# Os12g0165900 Nucleoporin autopeptidase in Oryza sativa

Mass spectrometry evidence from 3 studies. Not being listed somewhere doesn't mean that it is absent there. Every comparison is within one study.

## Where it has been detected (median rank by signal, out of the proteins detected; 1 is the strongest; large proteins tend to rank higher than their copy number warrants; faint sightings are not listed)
shoot (Oryza sativa with Rhizoctonia solani); no. 1800 of 4300 (1 study)
seedling; no. 2100 of 4200 (1 study)
shoot; no. 2200 of 4300 (1 study)
leaf; no. 3400 of 6200 (1 study)